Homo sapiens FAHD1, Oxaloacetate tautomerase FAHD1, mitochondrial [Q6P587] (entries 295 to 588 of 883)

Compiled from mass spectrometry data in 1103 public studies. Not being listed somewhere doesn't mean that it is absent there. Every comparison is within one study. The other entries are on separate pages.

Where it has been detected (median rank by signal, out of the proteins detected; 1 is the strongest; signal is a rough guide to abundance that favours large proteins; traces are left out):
1411H cells  no. 1100 of 2100 (1 study)
CD34+ hematopoietic stem/progenitor cells  no. 2100 of 7000 (1 study)
pancreatic ductal adenocarcinoma xenograft (Homo sapiens with Mus musculus)  no. 1300 of 2800 (1 study)
PC-3 cells  no. 2000 of 6600 (8 studies, middle half 1800 to 2300)
MIA PaCa-2 cells  no. 1900 of 5600 (10 studies, middle half 1500 to 2300)
T-REx-293 cells  no. 2100 of 7100 (2 studies, 1900 to 2300)
enteroids  no. 2000 of 6300 (1 study)
LNCaP-abl cells  no. 1100 of 1900 (1 study)
AMO-1 cells  no. 1800 of 5300 (1 study)
aortic smooth muscle cells  no. 1800 of 5300 (1 study)
HCC1937 cells  no. 1600 of 4100 (1 study)
CA1 region of hippocampus  no. 1800 of 5300 (1 study)
SiHa cells (Homo sapiens with Human papillomavirus type 16)  no. 1600 of 3900 (1 study)
urothelial tumoroids  no. 1600 of 3800 (1 study)
astrocytes  no. 1800 of 4800 (2 studies, 1300 to 2200)
SK-N-SH cells (Homo sapiens with Japanese encephalitis virus)  no. 1400 of 3200 (1 study)
Hs 578T cells  no. 1900 of 5800 (1 study)
renal proximal tubular epithelial cells  no. 2200 of 7500 (1 study)
MDA-MB-231-LM2 cells  no. 1900 of 5600 (1 study)
memory T cells  no. 1900 of 5500 (1 study)
Panc-1 cells  no. 2100 of 6600 (5 studies, 1500 to 2700)
brain microvascular endothelial cells  no. 1800 of 4900 (5 studies, 1200 to 2000)
muscle-tendon tissue  no. 1400 of 3000 (1 study)
OV81.2 cells  no. 2200 of 7200 (1 study)
SNU-C5 cells  no. 2300 of 8000 (1 study)
Ishikawa cells  no. 1900 of 5400 (2 studies, 1600 to 2100)
bronchial epithelial cells (Homo sapiens with Severe acute respiratory syndrome-related coronavirus)  no. 1900 of 5400 (1 study)
OPM-2 cells  no. 2300 of 8100 (1 study)
melanoma  no. 2200 of 7300 (3 studies, 1500 to 4100)
Huh1 cells  no. 2000 of 5900 (2 studies)
trophectoderm-like cells  no. 2400 of 8600 (1 study)
medulloblastoma  no. 2300 of 7700 (2 studies, 2200 to 2300)
vertebra bone marrow  no. 1900 of 5400 (1 study)
HFFF-TERT fibroblasts  no. 2200 of 6900 (2 studies, 1400 to 2900)
fibroblasts (Homo sapiens with Human betaherpesvirus 5)  no. 2200 of 6900 (1 study)
GAMG cells  no. 2200 of 7000 (2 studies, 1900 to 2400)
microglia  no. 2200 of 7200 (1 study)
A549 cells  no. 2100 of 6400 (25 studies, middle half 1500 to 2900)
intestine  no. 1200 of 2200 (1 study)
sputum  no. 1300 of 2600 (1 study)
MCF7 and T47D cells  no. 2200 of 7400 (1 study)
mammary xenograft tumor (Homo sapiens with Mus musculus)  no. 2400 of 8100 (1 study)
hCMEC/D3 cells  no. 1900 of 5500 (2 studies, 1500 to 2400)
placenta  no. 1300 of 2500 (1 study)
olfactory bulb  no. 1400 of 2700 (1 study)
GP2d cells  no. 2100 of 6200 (1 study)
perirhinal cortex  no. 1800 of 4900 (1 study)
293T cells (Homo sapiens with Severe acute respiratory syndrome coronavirus 2)  no. 2300 of 7600 (1 study)
HEK293A cells  no. 1700 of 4400 (1 study)
cortical organoids  no. 1800 of 4900 (3 studies, 1700 to 2100)
induced neurons  no. 2000 of 5900 (5 studies, 800 to 2500)
cervical squamous cell carcinoma cells  no. 2100 of 6300 (1 study)
skeletal muscle fibers  no. 1300 of 2300 (2 studies, 1200 to 1400)
urothelial tumor cells  no. 1600 of 3700 (1 study)
A549-ACE2 cells  no. 2000 of 5700 (3 studies, 2000 to 3800)
HMC3 cells  no. 2400 of 8100 (2 studies, 2200 to 2600)
SCC61 cells  no. 1500 of 3300 (1 study)
Caki-2 cells  no. 1500 of 3300 (1 study)
MDA-MB-415 cells  no. 1700 of 4000 (1 study)
A2780 cells  no. 2100 of 6100 (4 studies, 1500 to 3000)
VL-17A cells  no. 2100 of 6100 (1 study)
tumor  no. 2100 of 6200 (1 study)
middle temporal gyrus  no. 1500 of 3200 (1 study)
HT-1080 cells  no. 2200 of 6600 (4 studies, 1400 to 3800)
T24 cells  no. 2400 of 7700 (2 studies, 1600 to 3100)
LS180 cells  no. 2800 of 11000 (1 study)
92-1 cells  no. 1500 of 2900 (1 study)
lung  no. 1900 of 4700 (7 studies, 1300 to 3500)
HFFF-TERT fibroblasts (Homo sapiens with Vaccinia virus)  no. 2300 of 6900 (2 studies, 1500 to 3000)
endothelial cells  no. 1800 of 4300 (1 study)
NB1 cells  no. 2500 of 8300 (2 studies, 1600 to 3400)
U2OS cells  no. 1900 of 4800 (20 studies, middle half 1300 to 2200)
midbrain organoids  no. 2200 of 6300 (1 study)
HEK293 cells  no. 2200 of 6400 (41 studies, middle half 1600 to 2900)
mammary epithelial and breast cancer cell lines  no. 1800 of 4300 (1 study)
HFF-1 cells (Homo sapiens with Human betaherpesvirus 5)  no. 1900 of 5100 (1 study)
type 2 skeletal muscle fibers  no. 1200 of 1900 (1 study)
acute myeloid leukemia cells  no. 1800 of 4300 (1 study)
monocyte-derived mature dendritic cells  no. 1700 of 3900 (1 study)
rectal cancer  no. 1700 of 4000 (1 study)
Tig120 fibroblasts  no. 1600 of 3500 (1 study)
mesenchymal stem cells  no. 1900 of 4800 (4 studies, 990 to 2600)
pancreatic cancer cells  no. 2100 of 5900 (2 studies, 1900 to 2300)
stem cell-derived islets  no. 1900 of 4700 (1 study)
bronchial epithelial cells (Homo sapiens with Severe acute respiratory syndrome coronavirus 2)  no. 2000 of 5400 (1 study)
induced regulatory T cells  no. 1600 of 3500 (1 study)
IMR-32 cells  no. 1600 of 3200 (1 study)
RD cells  no. 2500 of 7700 (2 studies, 2400 to 2500)
monocyte-derived mature dendritic cells (Homo sapiens with Human alphaherpesvirus 2)  no. 1700 of 3900 (1 study)
MKL-1 cells (Homo sapiens with Merkel cell polyomavirus)  no. 1800 of 3900 (1 study)
podocytes  no. 1400 of 2700 (2 studies, 1400 to 1500)
ECRF24 cells  no. 1600 of 3300 (1 study)
dental pulp stem cells  no. 1900 of 4400 (1 study)
trophectoderm stem cells  no. 1600 of 3000 (1 study)
BT-549 cells  no. 2200 of 5900 (4 studies, 1700 to 2800)
Flp-In 293 cells  no. 2500 of 7700 (1 study)
293T cells  no. 2100 of 5400 (2 studies, 2000 to 2200)
IGROV1 cells  no. 2000 of 5200 (1 study)
SK-MEL-2 cells  no. 2300 of 6600 (1 study)
UPMD2 cells  no. 1600 of 3200 (1 study)
breast  no. 2200 of 5900 (3 studies, 1800 to 2700)
BT40 cells  no. 1900 of 4600 (1 study)
RKO cells  no. 2200 of 5900 (7 studies, 560 to 2700)
A549 cells (Homo sapiens with Influenza A virus)  no. 2400 of 7100 (4 studies, 1900 to 3900)
MO3.13 cells  no. 1400 of 2200 (2 studies, 840 to 1900)
HT-29 cells  no. 2600 of 8300 (4 studies, 1600 to 3600)
SQ20B cells  no. 1600 of 3200 (1 study)
RH36 cells  no. 1900 of 4300 (1 study)
DKFZ-BT66 cells  no. 2200 of 5700 (1 study)
H4 cells  no. 2100 of 5100 (1 study)
AGS cells  no. 2100 of 5300 (3 studies, 1800 to 2400)
NCI-H838 cells  no. 1600 of 3100 (1 study)
glioma stem cells  no. 2700 of 8500 (2 studies, 2000 to 3400)
glioblastoma cells  no. 2100 of 5400 (4 studies, 1800 to 2300)
SK-N-BE(2) cells  no. 2300 of 6600 (2 studies, 2000 to 2700)
SET-2 cells  no. 2200 of 5900 (1 study)
DKFZ-BT40 cells  no. 2200 of 5600 (1 study)
PNT1A cells  no. 2100 of 5300 (1 study)
cytotrophoblast progenitor cells  no. 1600 of 2900 (1 study)
dentate gyrus  no. 2000 of 4900 (1 study)
SW480 cells  no. 2500 of 7400 (6 studies, 1700 to 3700)
Huh-7 Lunet cells  no. 1500 of 2700 (1 study)
ileum  no. 1700 of 3500 (1 study)
A549-ACE2 cells (Homo sapiens with Severe acute respiratory syndrome-related coronavirus)  no. 2200 of 5700 (1 study)
cultured cancer cells  no. 2700 of 8300 (1 study)
HCT116 cells  no. 2200 of 5700 (28 studies, middle half 2000 to 2700)
Huh7 cells (Homo sapiens with SARS coronavirus)  no. 2400 of 6500 (1 study)
glomeruli  no. 1900 of 4000 (2 studies, 1300 to 2400)
ARPE-19 cells  no. 2400 of 6600 (2 studies, 2300 to 2500)
umbilical vein endothelial cells  no. 2300 of 5900 (2 studies)
hTERT-BJ-5ta fibroblasts  no. 1400 of 2300 (1 study)
brainstem  no. 1900 of 4000 (1 study)
SK-N-SH cells (Homo sapiens with Severe acute respiratory syndrome coronavirus 2)  no. 2000 of 4600 (1 study)
HFF-1 cells  no. 2200 of 5400 (3 studies, 1300 to 2300)
monocyte-derived mature dendritic cells (Homo sapiens with Human alphaherpesvirus 1)  no. 1900 of 3900 (1 study)
neutrophils  no. 2100 of 5000 (1 study)
VCaP cells  no. 2400 of 6300 (2 studies, 2100 to 2700)
QBI-293 cells  no. 2500 of 7000 (1 study)
OCI-AML2 cells  no. 2200 of 5200 (2 studies, 1600 to 2700)
amnion  no. 1400 of 2100 (1 study)
iPSC-derived neuronal cells  no. 2600 of 7600 (1 study)
epidermal keratinocytes  no. 1600 of 2900 (3 studies, 780 to 2600)
bronchial epithelial cells  no. 2000 of 4600 (2 studies, 1900 to 2200)
HEK293T cells  no. 2200 of 5500 (36 studies, middle half 1800 to 2700)
A549 cells (Homo sapiens with Severe acute respiratory syndrome coronavirus 2)  no. 2000 of 4500 (3 studies, 2000 to 2100)
bone marrow plasma cells  no. 2100 of 4900 (2 studies, 1900 to 2300)
RPE1 cells  no. 1900 of 3800 (4 studies, 1800 to 2000)
skin fibroblasts  no. 2000 of 4400 (5 studies, 1300 to 2100)
CD4+CCR6+ T cells  no. 2100 of 5000 (1 study)
A549-ACE2 cells (Homo sapiens with Severe acute respiratory syndrome coronavirus 2)  no. 2300 of 5700 (3 studies, 2000 to 3800)
UPMM2 cells  no. 1700 of 3000 (1 study)
MM.1S cells  no. 2300 of 5600 (8 studies, middle half 2100 to 2600)
keratinocytes  no. 1900 of 4100 (6 studies, 1600 to 2300)
KGN cells  no. 1900 of 4100 (3 studies, 1300 to 2200)
RPTEC/TERT1 cells  no. 1800 of 3300 (2 studies, 1500 to 2000)
HUVEC-CS cells  no. 2400 of 5900 (1 study)
mature monocyte-derived dendritic cells (Homo sapiens with human herpesvirus 1)  no. 1900 of 3800 (1 study)
SUM159PT cells  no. 2300 of 5600 (4 studies, 1300 to 3000)
WI-38 cells  no. 1500 of 2500 (1 study)
CD3+ T cells  no. 1700 of 3100 (1 study)
left atrial appendage  no. 1400 of 2200 (1 study)
lung tumor  no. 2300 of 5700 (4 studies, 1200 to 4800)
SK-OV-3 cells  no. 1900 of 3900 (5 studies, 510 to 2200)
fibroblasts  no. 2300 of 5700 (6 studies, 1200 to 3800)
giant cell tumor of bone cells  no. 2600 of 7000 (1 study)
peripheral blood mononuclear cells  no. 2500 of 6500 (2 studies, 1500 to 3400)
macrophages  no. 1900 of 3900 (1 study)
HPNE cells  no. 2200 of 4900 (1 study)
IMR-90 cells  no. 2700 of 7500 (1 study)
NCI-H1568 cells  no. 2600 of 7200 (1 study)
blastocyst  no. 2400 of 5800 (1 study)
brainstem organoids  no. 1700 of 3000 (1 study)
SW620 cells  no. 2600 of 6800 (3 studies, 2500 to 2900)
iPSC-derived cortical neurons  no. 2300 of 5500 (2 studies, 2200 to 2400)
femoral artery  no. 1900 of 3600 (1 study)
SU.86.86 cells  no. 2800 of 7900 (1 study)
iPSC-derived midbrain progenitor cells  no. 2600 of 6700 (1 study)
naive T cells  no. 2300 of 5400 (1 study)
H1944 cells  no. 1600 of 2700 (1 study)
ovarian carcinoma  no. 2100 of 4400 (1 study)
A549 cells (Homo sapiens with Simian adenovirus Y25 with Severe acute respiratory syndrome coronavirus 2)  no. 2500 of 6400 (1 study)
cardiac fibroblasts  no. 1800 of 3200 (2 studies, 1300 to 2300)
LP-1 cells  no. 2900 of 8100 (1 study)
trigeminal ganglion  no. 1500 of 2300 (1 study)
myoblasts  no. 1800 of 3400 (1 study)
WM239A cells  no. 2700 of 7200 (1 study)
Caco-2 cells  no. 2200 of 4900 (6 studies, 600 to 4100)
2-cell embryo  no. 2500 of 6100 (1 study)
skull bone marrow  no. 2100 of 4300 (1 study)
SW1463 cells  no. 3000 of 8600 (1 study)
MDA-MB-231 cells  no. 2400 of 5600 (19 studies, middle half 1800 to 3100)
HaCaT cells (Homo sapiens with Human alphaherpesvirus 1)  no. 2400 of 5800 (1 study)
NB4 cells  no. 2200 of 4900 (2 studies, 2000 to 2500)
MKN cells  no. 1500 of 2200 (1 study)
pancreatic stellate cells  no. 1700 of 2800 (2 studies, 880 to 2500)
MEL202 R625G-DEG cells  no. 2900 of 7900 (1 study)
2102Ep cells  no. 1800 of 3200 (1 study)
BeWo b30 cells  no. 2100 of 4000 (1 study)
urothelial cells  no. 2800 of 7500 (1 study)
N/TERT keratinocytes  no. 2200 of 4700 (1 study)
THP-1 cells  no. 2500 of 6000 (7 studies, 1600 to 4000)
H4 neuroglioma cells  no. 1900 of 3500 (1 study)
ventricular zone  no. 1700 of 2600 (1 study)
olfactory neuroepithelial cells  no. 1800 of 2900 (1 study)
Huh7 cells (Homo sapiens with Severe acute respiratory syndrome coronavirus 2)  no. 2500 of 5900 (2 studies, 2100 to 2900)
AC16 cells (Homo sapiens with Severe acute respiratory syndrome coronavirus 2)  no. 2200 of 4400 (1 study)
Huh7 xenograft tumor (Homo sapiens with Mus musculus)  no. 2200 of 4400 (1 study)
DU145 cells  no. 2600 of 6200 (2 studies, 1900 to 3300)
HFFF2 cells (Homo sapiens with Human betaherpesvirus 5)  no. 2700 of 6800 (1 study)
skin-derived mast cells  no. 2100 of 4100 (1 study)
iris  no. 1700 of 2800 (1 study)
143B cells  no. 2200 of 4500 (1 study)
1321N1 cells  no. 3400 of 11000 (1 study)
bone marrow mesenchymal progenitor cells  no. 2000 of 3500 (1 study)
VM-Cub-1 cells  no. 1600 of 2400 (1 study)
BJ fibroblasts  no. 1700 of 2500 (1 study)
colon organoids  no. 1900 of 3300 (3 studies, 1400 to 2600)
KG-1a cells  no. 2600 of 6000 (1 study)
pancreatic neuroendocrine neoplasm  no. 2800 of 7000 (1 study)
UPMM3 cells  no. 1900 of 3200 (1 study)
CD34+ bone marrow cells  no. 2100 of 4100 (1 study)
germinal vesicle oocytes  no. 2600 of 6000 (1 study)
sperm  no. 2400 of 5000 (3 studies, 1500 to 2500)
HK-2 cells  no. 2300 of 4600 (2 studies, 2200 to 2300)
alveolar type 2 epithelial cells  no. 1700 of 2600 (1 study)
prostate  no. 1700 of 2500 (3 studies, 850 to 1700)
Caco-2 cells (Homo sapiens with Severe acute respiratory syndrome coronavirus 2)  no. 2400 of 5100 (4 studies, 1900 to 2700)
myoblasts (Homo sapiens with Zika virus)  no. 1900 of 3300 (1 study)
A-498 cells  no. 2900 of 7400 (1 study)
SW1990 cells  no. 2800 of 7000 (1 study)
articular chondrocytes  no. 2900 of 7200 (1 study)
CD8+ T cells  no. 1800 of 2800 (2 studies, 1600 to 2000)
Ramos cells  no. 2800 of 6600 (3 studies, 2600 to 3600)
H460 cells  no. 2400 of 4800 (2 studies, 1600 to 3100)
iPSC-derived astrocytes (Homo sapiens with JC polyomavirus)  no. 3000 of 7600 (1 study)
MRC-5 cells (Homo sapiens with Simian adenovirus Y25 with Severe acute respiratory syndrome coronavirus 2)  no. 2600 of 5900 (1 study)
skin mast cells  no. 1900 of 2900 (1 study)
SU-DIPGXIII cells  no. 1800 of 2600 (1 study)
ABC-1 cells  no. 2000 of 3300 (1 study)
conventional CD4+ T cells  no. 1900 of 3000 (1 study)
A375R cells  no. 2600 of 5600 (1 study)
synovial membrane  no. 2900 of 7000 (1 study)
SW1710 cells  no. 1700 of 2500 (1 study)
HMEC-1 cells  no. 2000 of 3300 (1 study)
SD-1 cells  no. 2600 of 5700 (1 study)
KURAMOCHI cells  no. 2500 of 5100 (1 study)
RERF-LC-KJ cells  no. 2000 of 3300 (1 study)
hTERT RPE-1 cells  no. 3000 of 7100 (3 studies, 1600 to 4900)
endometrium  no. 2200 of 4000 (1 study)
LS174T cells  no. 2700 of 6000 (1 study)
mesangial cells  no. 2900 of 6800 (1 study)
Hs 766T cells  no. 1800 of 2700 (1 study)
MOLM-13 cells  no. 3100 of 7600 (2 studies, 2800 to 3400)
DAOY cells  no. 2700 of 5900 (2 studies, 2200 to 3200)
SNU-387 cells  no. 2800 of 6300 (2 studies, 2300 to 3300)
urothelial cells (Homo sapiens with BK polyomavirus)  no. 3100 of 7500 (1 study)
MRC-5 cells  no. 2700 of 5900 (1 study)
imBMEP-A cells  no. 2100 of 3500 (1 study)
SKOV3-IP1 cells  no. 2800 of 6300 (1 study)
HL-60 cells  no. 2700 of 5700 (3 studies, 2000 to 3700)
K029A cells  no. 2900 of 6600 (1 study)
coronary artery smooth muscle cells  no. 2200 of 3600 (2 studies, 1700 to 2600)
AML blasts  no. 2700 of 5800 (2 studies, 1900 to 3500)
bone marrow mesenchymal stem cells  no. 2300 of 4000 (3 studies, 290 to 2700)
HPAF-II cells  no. 2100 of 3400 (2 studies, 960 to 3300)
OKF6/TERT1 cells  no. 2300 of 4100 (1 study)
osteosarcoma cells  no. 3100 of 7100 (1 study)
DLD-1 cells  no. 2500 of 4600 (5 studies, 1800 to 3200)
placental villi (Homo sapiens with Zika virus)  no. 2100 of 3200 (1 study)
H1792 cells  no. 2000 of 2900 (1 study)
COR-L24 cells  no. 3400 of 8500 (1 study)
A431/CCKBR cells  no. 2200 of 3500 (1 study)
MEG-01 cells  no. 3100 of 7300 (2 studies)
OCI-AML3 cells  no. 2000 of 2900 (1 study)
transplanted colon organoids  no. 2500 of 4700 (1 study)
HFFF-TERT fibroblasts (Homo sapiens with Human betaherpesvirus 5)  no. 3100 of 7000 (2 studies, 2400 to 3700)
blood platelets  no. 2400 of 4100 (1 study)
A549 cells (Homo sapiens with Human adenovirus C serotype 5)  no. 2800 of 5600 (1 study)
cultured breast cell line  no. 3100 of 6900 (1 study)
SKM-1 cells  no. 2900 of 6000 (1 study)
NBL-S cells  no. 2300 of 3900 (1 study)
HAP1 cells  no. 3100 of 7100 (8 studies, middle half 2700 to 3400)
HCT-15 cells  no. 2800 of 5900 (2 studies, 2800 to 2900)
HCCLM3 cells  no. 2800 of 5800 (1 study)
Jurkat cells  no. 3000 of 6700 (10 studies, middle half 2200 to 4100)
osteoblasts  no. 3100 of 7100 (1 study)
pelvis  no. 2800 of 5400 (1 study)
AC16 cells  no. 3000 of 6500 (2 studies, 2400 to 3700)
metastatic pancreatic ductal adenocarcinoma tumor  no. 3100 of 7000 (1 study)
honeycomb cyst airway  no. 2200 of 3500 (1 study)
patient-derived glioblastoma cells  no. 2400 of 4100 (1 study)
A375 cells  no. 2900 of 6000 (12 studies, middle half 2600 to 3200)
NCI-H1650 cells  no. 2200 of 3300 (1 study)
regulatory T cells  no. 2100 of 3100 (1 study)